PI 18:1_20:4;O2

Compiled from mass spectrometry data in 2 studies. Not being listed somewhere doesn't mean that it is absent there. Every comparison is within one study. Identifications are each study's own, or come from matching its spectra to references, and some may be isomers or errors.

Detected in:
* MDA-MB-231 cells (Homo sapiens): 1 study

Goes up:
* human MDA-MB-231 breast cancer cells | 1 µM RSL3 vs DMSO, 2 h | 1.8-fold (n=5)
* human MDA-MB-231 breast cancer cells | 1 µM RSL3 (2 h) vs DMSO | 5.9-fold (n=6)
* human MDA-MB-231 breast cancer cells | 1 µM compound 1 (2 h) vs DMSO | 23-fold (n=3)
* human MDA-MB-231 breast cancer cells | 3 µM compound 1 (2 h) vs DMSO | 46-fold (n=3)
* human MDA-MB-231 breast cancer cells | 10 µM compound 1 (2 h) vs DMSO | 80-fold (n=3); this study has 3 more such comparisons

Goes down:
* human MDA-MB-231 breast cancer cells | Zeb1 knockdown vs control shRNA, 1 µM RSL3, 2 h | 2.9-fold (n=3)
* human MDA-MB-231 breast cancer cells | RSL3 plus ferrostatin-1 vs RSL3 alone, 1 µM RSL3 for 2 h | 6.9-fold (n=3)